## Polar metabolites in human melanoma cell lines (HILIC positive-mode LC-MS)

A panel of human melanoma cell lines from a large cancer cell line collection was grown untreated in serum-containing medium. Cells were washed with cold saline and their water-soluble metabolites were extracted in cold 80% methanol. Extracts were measured by targeted hydrophilic-interaction chromatography with positive-mode triple-quadrupole mass spectrometry. Each sample is a different cell line, so the profile describes the cancer type rather than a single line.

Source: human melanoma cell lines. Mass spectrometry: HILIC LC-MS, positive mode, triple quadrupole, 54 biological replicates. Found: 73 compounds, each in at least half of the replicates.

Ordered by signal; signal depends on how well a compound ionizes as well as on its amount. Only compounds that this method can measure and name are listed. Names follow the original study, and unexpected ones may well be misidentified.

1. Proline
2. Isoleucine
3. Leucine
4. Creatine
5. Phenylalanine
6. Glutamine
7. Betaine
8. Choline
9. CAR 2:0
10. Arginine
11. Histidine
12. Glutamic acid
13. Thiamine
14. Lysine
15. Valine
16. 1-Methylnicotinamide	detected in 53 of 54
17. Carnitine
18. CAR 3:0
19. Gamma-butyrobetaine
20. Creatinine
21. Glycerophosphocholine
22. Pyroglutamic acid
23. Putrescine
24. Ornithine
25. Tryptophan
26. Taurine
27. Threonine
28. Butyrylcarnitine or Isobutyrylcarnitine
29. Methionine
30. Asparagine
31. Aspartic acid
32. Nicotinamide
33. Valerylcarnitine or Isovalerylcarnitine or 2-Methylbutyroylcarnitine
34. Hydroxyproline
35. Symmetric dimethylarginine or Asymmetric dimethylarginine
36. Alanine
37. Serine
38. Tyrosine
39. Allantoin
40. Dimethylglycine
41. Adenosine
42. GABA
43. Carnosine
44. Methionine sulfoxide
45. beta-Alanine	detected in 44 of 54
46. Citrulline
47. 2'-Deoxycytidine
48. CAR 3:0;DC
49. NMMA	detected in 44 of 54
50. N-Carbamoyl-beta-alanine	detected in 53 of 54
51. Kynurenic acid	detected in 50 of 54
52. Xanthosine	detected in 50 of 54
53. CAR 6:0
54. Glycine
55. CAR 16:0
56. Thymidine	detected in 53 of 54
57. CAR 18:1	detected in 48 of 54
58. 2'-Deoxyadenosine
59. Serotonin	detected in 43 of 54
60. Homocysteine	detected in 50 of 54
61. S-Adenosylhomocysteine	detected in 53 of 54
62. Anthranilic acid
63. CAR 14:0	detected in 46 of 54
64. Hexose	detected in 38 of 54
65. Pipecolic acid	detected in 43 of 54
66. Acetylglycine	detected in 46 of 54
67. CAR 18:0	detected in 49 of 54
68. Sarcosine	detected in 37 of 54
69. CAR 12:0	detected in 48 of 54
70. Heptanoylcarnitine	detected in 49 of 54
71. Anserine	detected in 44 of 54
72. 5-Hydroxyindoleacetic acid	detected in 41 of 54
73. CAR 20:4	detected in 36 of 54

Proline, isoleucine, leucine, creatine, phenylalanine and glutamine lead the list. Signal depends on how well each compound ionizes in positive mode, so glycine and hexose sit near the bottom even though cells contain plenty of both. Thiamine, choline and several amino acids are also supplied by the medium and serum.